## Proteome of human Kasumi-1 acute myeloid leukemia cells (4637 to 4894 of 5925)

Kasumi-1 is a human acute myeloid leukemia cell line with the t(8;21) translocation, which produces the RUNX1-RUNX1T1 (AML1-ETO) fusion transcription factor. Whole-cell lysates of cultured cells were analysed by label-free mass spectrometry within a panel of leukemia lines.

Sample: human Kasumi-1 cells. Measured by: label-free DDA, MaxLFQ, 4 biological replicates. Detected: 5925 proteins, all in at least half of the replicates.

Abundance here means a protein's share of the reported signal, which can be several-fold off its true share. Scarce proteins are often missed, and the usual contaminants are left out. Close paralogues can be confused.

gene	name	amount (ppm)	detected in
TRAPPC1	Trafficking protein particle complex subunit 1	9	4/4
SIRT1	NAD-dependent protein deacetylase sirtuin-1	9	4/4
VPS13D	Intermembrane lipid transfer protein VPS13D	9	4/4
STAM2	Signal transducing adapter molecule 2	9	4/4
EPC1	Enhancer of polycomb homolog 1	9	4/4
THADA	tRNA (32-2'-O)-methyltransferase regulator THADA	9	4/4
LENG9	Leukocyte receptor cluster member 9	9	4/4
HSDL1	Inactive hydroxysteroid dehydrogenase-like protein 1	9	4/4
FOCAD	Focadhesin	9	4/4
FAM20B	Glycosaminoglycan xylosylkinase	9	4/4
EOGT	EGF domain-specific O-linked N-acetylglucosamine transferase	9	4/4
ING5	Inhibitor of growth protein 5	9	3/4
PPP1R12C	Protein phosphatase 1 regulatory subunit 12C	9	4/4
PRXL2B	Prostamide/prostaglandin F synthase	9	4/4
MCEE	Methylmalonyl-CoA epimerase, mitochondrial	8.9	4/4
NME7	Nucleoside diphosphate kinase homolog 7	8.9	4/4
BAG4	BAG family molecular chaperone regulator 4	8.9	4/4
RBM15B	Putative RNA-binding protein 15B	8.9	4/4
YIPF5	Protein YIPF5	8.9	4/4
CEP250	Centrosome-associated protein CEP250	8.9	3/4
BRF1	Transcription factor IIIB 90 kDa subunit	8.9	4/4
AP1S1	AP-1 complex subunit sigma-1A	8.9	3/4
TLK1	Serine/threonine-protein kinase tousled-like 1	8.9	4/4
POP7	Ribonuclease P protein subunit p20	8.8	4/4
ZNF121	Zinc finger protein 121	8.8	4/4
PHKG2	Phosphorylase b kinase gamma catalytic chain, liver/testis isoform	8.8	4/4
CHCHD5	Coiled-coil-helix-coiled-coil-helix domain-containing protein 5	8.8	4/4
TRAPPC2L	Trafficking protein particle complex subunit 2-like protein	8.8	4/4
MZT1	Mitotic-spindle organizing protein 1	8.8	4/4
ZWILCH	Protein zwilch homolog	8.8	4/4
PTPN12	Tyrosine-protein phosphatase non-receptor type 12	8.8	4/4
HAUS5	HAUS augmin-like complex subunit 5	8.8	4/4
OMA1	Metalloendopeptidase OMA1, mitochondrial	8.7	4/4
SLC35F2	Solute carrier family 35 member F2	8.7	4/4
RPS19BP1	Active regulator of SIRT1	8.7	4/4
CRK	Adapter molecule crk	8.7	4/4
STEAP3	Metalloreductase STEAP3	8.7	4/4
GOLGA7	Golgin subfamily A member 7	8.7	4/4
TRIM32	E3 ubiquitin-protein ligase TRIM32	8.7	4/4
GALT	Galactose-1-phosphate uridylyltransferase	8.7	4/4
ANO10	Anoctamin-10	8.7	3/4
GRAMD4	GRAM domain-containing protein 4	8.7	4/4
AVEN	Cell death regulator Aven	8.7	4/4
HDHD3	Haloacid dehalogenase-like hydrolase domain-containing protein 3	8.7	4/4
TJAP1	Tight junction-associated protein 1	8.7	4/4
CACTIN	Splicing factor Cactin	8.7	4/4
STEEP1	STING ER exit protein	8.7	4/4
SINHCAF	SIN3-HDAC complex-associated factor	8.6	4/4
DHRS1	Dehydrogenase/reductase SDR family member 1	8.6	4/4
TMEM201	Transmembrane protein 201	8.6	4/4
PTPRCAP	Protein tyrosine phosphatase receptor type C-associated protein	8.6	4/4
TAOK1	Serine/threonine-protein kinase TAO1	8.6	4/4
ARMH3	Armadillo-like helical domain-containing protein 3	8.6	4/4
PRAM1	PML-RARA-regulated adapter molecule 1	8.6	4/4
TSEN54	tRNA-splicing endonuclease subunit Sen54	8.6	4/4
EHBP1L1	EH domain-binding protein 1-like protein 1	8.6	3/4
MTHFSD	Methenyltetrahydrofolate synthase domain-containing protein	8.6	4/4
UNC93B1	Protein unc-93 homolog B1	8.6	4/4
TRAPPC10	Trafficking protein particle complex subunit 10	8.6	4/4
FNBP1L	Formin-binding protein 1-like	8.6	2/4
ATF2	Cyclic AMP-dependent transcription factor ATF-2	8.5	3/4
NOMO1	BOS complex subunit NOMO1	8.5	4/4
DGCR8	Microprocessor complex subunit DGCR8	8.5	4/4
PMF1	Polyamine-modulated factor 1	8.5	4/4
TGFBRAP1	Transforming growth factor-beta receptor-associated protein 1	8.5	4/4
MKLN1	Muskelin	8.5	4/4
TOMM6	Mitochondrial import receptor subunit TOM6 homolog	8.5	4/4
PPP2R5A	Serine/threonine-protein phosphatase 2A 56 kDa regulatory subunit alpha isoform	8.5	4/4
ARAP3	Arf-GAP with Rho-GAP domain, ANK repeat and PH domain-containing protein 3	8.5	2/4
AFG2B	ATPase family gene 2 protein homolog B	8.5	4/4
PNPLA6	Patatin-like phospholipase domain-containing protein 6	8.5	4/4
DUS2	tRNA-dihydrouridine(20) synthase [NAD(P)+]-like	8.5	4/4
FAAP100	Fanconi anemia core complex-associated protein 100	8.5	4/4
CDKAL1	Threonylcarbamoyladenosine tRNA methylthiotransferase	8.5	4/4
PRC1	Protein regulator of cytokinesis 1	8.5	4/4
RAD51AP1	RAD51-associated protein 1	8.5	4/4
HIRA	Protein HIRA	8.5	4/4
ACAD8	Isobutyryl-CoA dehydrogenase, mitochondrial	8.5	4/4
C1orf52	UPF0690 protein C1orf52	8.4	4/4
ADAM17	Disintegrin and metalloproteinase domain-containing protein 17	8.4	4/4
GBP4	Guanylate-binding protein 4	8.4	3/4
SPDL1	Protein Spindly	8.4	3/4
DIS3L	DIS3-like exonuclease 1	8.4	4/4
SGO2	Shugoshin 2	8.4	2/4
COMMD3	COMM domain-containing protein 3	8.4	4/4
CDCA5	Sororin	8.4	4/4
POMK	Protein O-mannose kinase	8.4	4/4
EYA3	Protein phosphatase EYA3	8.4	4/4
NARF	Nuclear prelamin A recognition factor	8.4	4/4
MRPL22	Large ribosomal subunit protein uL22m	8.4	4/4
KRTCAP2	Dolichyl-diphosphooligosaccharide--protein glycosyltransferase subunit KCP2	8.4	4/4
WDSUB1	WD repeat, SAM and U-box domain-containing protein 1	8.3	3/4
VEZF1	Vascular endothelial zinc finger 1	8.3	4/4
ZNF511	Zinc finger protein 511	8.3	4/4
LSM5	U6 snRNA-associated Sm-like protein LSm5	8.3	3/4
FAM234A	Protein FAM234A	8.3	4/4
TSEN2	tRNA-splicing endonuclease subunit Sen2	8.3	4/4
TTC5	Tetratricopeptide repeat protein 5	8.3	4/4
RBMS1	RNA-binding motif, single-stranded-interacting protein 1	8.3	4/4
DHX35	Probable ATP-dependent RNA helicase DHX35	8.3	4/4
TLE5	TLE family member 5	8.3	4/4
ANTXR2	Anthrax toxin receptor 2	8.3	4/4
LAMTOR4	Ragulator complex protein LAMTOR4	8.3	4/4
TBP/TBPL2	TATA-box-binding protein	8.3	4/4
F5GX68		8.3	4/4
ECSIT	Evolutionarily conserved signaling intermediate in Toll pathway, mitochondrial	8.3	4/4
ALG6	Dolichyl pyrophosphate Man9GlcNAc2 alpha-1,3-glucosyltransferase	8.3	4/4
PPP2CB	Serine/threonine-protein phosphatase 2A catalytic subunit beta isoform	8.3	4/4
ALG9	Alpha-1,2-mannosyltransferase ALG9	8.3	4/4
FHIT	Bis(5'-adenosyl)-triphosphatase	8.3	4/4
KMT2B	Histone-lysine N-methyltransferase 2B	8.2	4/4
ALG11	GDP-Man:Man(3)GlcNAc(2)-PP-Dol alpha-1,2-mannosyltransferase	8.2	4/4
PIK3CB	Phosphatidylinositol 4,5-bisphosphate 3-kinase catalytic subunit beta isoform	8.2	4/4
VRK3	Serine/threonine-protein kinase VRK3	8.2	4/4
SREK1IP1	Protein SREK1IP1	8.2	4/4
UHRF2	E3 ubiquitin-protein ligase UHRF2	8.2	4/4
L3MBTL3	Lethal(3)malignant brain tumor-like protein 3	8.2	4/4
RUSF1	RUS family member 1	8.2	4/4
SLC39A14	Metal cation symporter ZIP14	8.2	4/4
ATP11C	Phospholipid-transporting ATPase IG	8.2	4/4
SLC38A1	Sodium-coupled neutral amino acid symporter 1	8.2	4/4
LHPP	Phospholysine phosphohistidine inorganic pyrophosphate phosphatase	8.2	4/4
DPY19L1	Protein C-mannosyl-transferase DPY19L1	8.2	4/4
USP32	Ubiquitin carboxyl-terminal hydrolase 32	8.2	4/4
NQO2	Ribosyldihydronicotinamide dehydrogenase [quinone]	8.1	4/4
NUP42	Nucleoporin NUP42	8.1	4/4
ACYP2	Acylphosphatase-2	8.1	4/4
FSAF1	40S small subunit processome assembly factor 1	8.1	4/4
LENG8	Leukocyte receptor cluster member 8	8.1	4/4
CDK5RAP2	CDK5 regulatory subunit-associated protein 2	8.1	3/4
KANK2	KN motif and ankyrin repeat domain-containing protein 2	8.1	2/4
NKAP	NF-kappa-B-activating protein	8.1	4/4
COL4A5	Collagen alpha-5(IV) chain	8.1	4/4
TMEM179B	Transmembrane protein 179B	8.1	2/4
NCK2	Cytoplasmic protein NCK2	8.1	4/4
DGUOK	Deoxyguanosine kinase, mitochondrial	8	3/4
ITM2A	Integral membrane protein 2A	8	4/4
ALG2	Alpha-1,3/1,6-mannosyltransferase ALG2	8	4/4
LMAN2L	VIP36-like protein	8	4/4
FRMPD3	FERM and PDZ domain-containing protein 3	8	3/4
AKT1S1	Proline-rich AKT1 substrate 1	8	4/4
GBP1	Guanylate-binding protein 1	8	3/4
MAPK8/MAPK10	Mitogen-activated protein kinase 8	8	4/4
RNF169	E3 ubiquitin-protein ligase RNF169	8	4/4
ZKSCAN8	Zinc finger protein with KRAB and SCAN domains 8	8	4/4
PHACTR4	Phosphatase and actin regulator 4	8	4/4
ITGAV	Integrin alpha-V	8	4/4
SLC66A2	Solute carrier family 66 member 2	8	4/4
ZNF346	Zinc finger protein 346	8	4/4
VPS41	Vacuolar protein sorting-associated protein 41 homolog	8	3/4
SNRNP27	U4/U6.U5 small nuclear ribonucleoprotein 27 kDa protein	8	4/4
SV2A	Synaptic vesicle glycoprotein 2A	8	4/4
KDM2B	Lysine-specific demethylase 2B	8	4/4
ARHGAP30	Rho GTPase-activating protein 30	7.9	4/4
TM7SF3	Transmembrane 7 superfamily member 3	7.9	4/4
CD320	CD320 antigen	7.9	4/4
EDRF1	Erythroid differentiation-related factor 1	7.9	4/4
CARNMT1	Carnosine N-methyltransferase	7.9	4/4
ACYP1	Acylphosphatase-1	7.9	3/4
EMB	Embigin	7.9	4/4
MYO1C	Unconventional myosin-Ic	7.9	2/4
TIGAR	Fructose-2,6-bisphosphatase TIGAR	7.9	4/4
ATAD5	ATPase family AAA domain-containing protein 5	7.9	4/4
TDRD3	Tudor domain-containing protein 3	7.9	3/4
THAP12	52 kDa repressor of the inhibitor of the protein kinase	7.9	4/4
RBM45	RNA-binding protein 45	7.9	4/4
RABIF	Guanine nucleotide exchange factor MSS4	7.9	4/4
ATPAF2	ATP synthase mitochondrial F1 complex assembly factor 2	7.9	4/4
TEC	Tyrosine-protein kinase Tec	7.9	4/4
NCOA2	Nuclear receptor coactivator 2	7.9	4/4
LACTB	Serine beta-lactamase-like protein LACTB, mitochondrial	7.9	4/4
TBC1D24	TBC1 domain family member 24	7.9	4/4
CD37	Leukocyte antigen CD37	7.9	3/4
RABGEF1	Rab5 GDP/GTP exchange factor	7.9	4/4
POGK	Pogo transposable element with KRAB domain	7.9	4/4
NRF1	Nuclear respiratory factor 1	7.9	4/4
CRELD1	Protein disulfide isomerase CRELD1	7.9	4/4
ISG15	Ubiquitin-like protein ISG15	7.8	4/4
OSBPL11	Oxysterol-binding protein-related protein 11	7.8	4/4
PGPEP1	Pyroglutamyl-peptidase 1	7.8	4/4
ERCC1	DNA excision repair protein ERCC-1	7.8	4/4
PAWR	PRKC apoptosis WT1 regulator protein	7.8	4/4
NDUFAF6	NADH dehydrogenase (ubiquinone) complex I, assembly factor 6	7.8	4/4
ANKRD22	Ankyrin repeat domain-containing protein 22	7.8	4/4
LIPA	Lysosomal acid lipase/cholesteryl ester hydrolase	7.8	4/4
MED18	Mediator of RNA polymerase II transcription subunit 18	7.8	4/4
MIS12	Protein MIS12 homolog	7.8	4/4
ZNF800	Zinc finger protein 800	7.8	4/4
PARS2	Probable proline--tRNA ligase, mitochondrial	7.8	4/4
PTDSS2	Phosphatidylserine synthase 2	7.8	4/4
ZHX1	Zinc fingers and homeoboxes protein 1	7.8	4/4
SMARCAL1	SWI/SNF-related matrix-associated actin-dependent regulator of chromatin subfamily A-like protein 1	7.8	4/4
RUNX2	Runt-related transcription factor 2	7.8	4/4
POP4	Ribonuclease P protein subunit p29	7.7	4/4
ARNT	Aryl hydrocarbon receptor nuclear translocator	7.7	4/4
PRNP	Major prion protein	7.7	4/4
MIS18A	Protein Mis18-alpha	7.7	4/4
TAF2	Transcription initiation factor TFIID subunit 2	7.7	4/4
KIF14	Kinesin-like protein KIF14	7.7	4/4
RAD1	Cell cycle checkpoint protein RAD1	7.7	4/4
SMIM12	Small integral membrane protein 12	7.7	4/4
WBP4	WW domain-binding protein 4	7.7	4/4
VMA22	Vacuolar ATPase assembly protein VMA22	7.7	3/4
CHMP3	Charged multivesicular body protein 3	7.7	4/4
B3GALT6	Beta-1,3-galactosyltransferase 6	7.7	4/4
SLC39A9	Zinc transporter ZIP9	7.6	4/4
CTU1	Cytoplasmic tRNA 2-thiolation protein 1	7.6	4/4
HLA-E	HLA class I histocompatibility antigen, alpha chain E	7.6	4/4
C2orf49	Ashwin	7.6	3/4
MAU2	MAU2 chromatid cohesion factor homolog	7.6	4/4
RPS6KB2	Ribosomal protein S6 kinase beta-2	7.6	4/4
SACS	Sacsin	7.6	4/4
DOCK10	Dedicator of cytokinesis protein 10	7.6	4/4
BOLA3	BolA-like protein 3	7.6	4/4
CEP135	Centrosomal protein of 135 kDa	7.6	4/4
SLC4A7	Sodium bicarbonate cotransporter 3	7.6	4/4
NOTCH1	Neurogenic locus notch homolog protein 1	7.6	4/4
HDAC7	Histone deacetylase 7	7.6	4/4
POLE2	DNA polymerase epsilon subunit 2	7.6	4/4
MAFG	Transcription factor MafG	7.6	4/4
BANP	Protein BANP	7.5	4/4
RNF5	E3 ubiquitin-protein ligase RNF5	7.5	4/4
DCP1B	mRNA-decapping enzyme 1B	7.5	3/4
SSNA1	Microtubule nucleation factor SSNA1	7.5	3/4
PIP4P1	Type 1 phosphatidylinositol 4,5-bisphosphate 4-phosphatase	7.5	4/4
MED6	Mediator of RNA polymerase II transcription subunit 6	7.5	3/4
LMF2	Lipase maturation factor 2	7.5	3/4
ZNF592	Zinc finger protein 592	7.5	4/4
ISCA1	Iron-sulfur cluster assembly 1 homolog, mitochondrial	7.5	4/4
RFK	Riboflavin kinase	7.5	3/4
ATF7IP	Activating transcription factor 7-interacting protein 1	7.5	4/4
PPP1R21	Protein phosphatase 1 regulatory subunit 21	7.5	4/4
CTU2	Cytoplasmic tRNA 2-thiolation protein 2	7.5	4/4
CDCA2	Cell division cycle-associated protein 2	7.5	4/4
TIPIN	TIMELESS-interacting protein	7.5	4/4
MCRS1	Microspherule protein 1	7.5	4/4
IQGAP3	Ras GTPase-activating-like protein IQGAP3	7.5	4/4
GRK6	G protein-coupled receptor kinase 6	7.5	4/4
NFIC	Nuclear factor 1 C-type	7.5	4/4
CDCA7L	Cell division cycle-associated 7-like protein	7.4	4/4
GOSR2	Golgi SNAP receptor complex member 2	7.4	4/4
TWSG1	Twisted gastrulation protein homolog 1	7.4	4/4
SLC16A7	Monocarboxylate transporter 2	7.4	4/4
TM7SF2	Delta(14)-sterol reductase TM7SF2	7.4	4/4
TSTD1	Thiosulfate:glutathione sulfurtransferase	7.4	2/4
NFRKB	Nuclear factor related to kappa-B-binding protein	7.4	4/4
NFX1	Transcriptional repressor NF-X1	7.4	4/4
ZNF579	Zinc finger protein 579	7.4	4/4
OVCA2	Esterase OVCA2	7.4	4/4
ENGASE	Cytosolic endo-beta-N-acetylglucosaminidase	7.4	4/4
SERINC3	Serine incorporator 3	7.4	4/4
TFAP4	Transcription factor AP-4	7.4	3/4
RP9	Retinitis pigmentosa 9 protein	7.4	4/4
IFIT3	Interferon-induced protein with tetratricopeptide repeats 3	7.4	4/4
HAUS6	HAUS augmin-like complex subunit 6	7.4	4/4
INIP	SOSS complex subunit C	7.3	4/4
SYNJ2BP	Synaptojanin-2-binding protein	7.3	4/4
UBR1	E3 ubiquitin-protein ligase UBR1	7.3	4/4